Neurospora crassa NCU06432 – 40S ribosomal protein S12

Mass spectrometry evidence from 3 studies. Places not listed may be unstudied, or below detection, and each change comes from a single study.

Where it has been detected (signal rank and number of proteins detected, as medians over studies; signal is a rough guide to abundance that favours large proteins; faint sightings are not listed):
* cultured cells — rank 120 of 3200 (2 studies, 81 to 160)
* conidia — rank 150 of 3600 (1 study)
* mycelium — rank 160 of 3600 (1 study)